## B4DEF8 cDNA FLJ61100, highly similar to 39S ribosomal protein L45, mitochondrial, Homo sapiens

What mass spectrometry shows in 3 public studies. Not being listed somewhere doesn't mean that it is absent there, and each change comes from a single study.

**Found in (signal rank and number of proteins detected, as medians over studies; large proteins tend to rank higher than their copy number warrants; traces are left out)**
  craniopharyngioma — rank 2200 of 5300 (1 study)
  T2 cells — rank 2500 of 4700 (1 study)

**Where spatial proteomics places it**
  mitochondrial matrix — HEK293 cells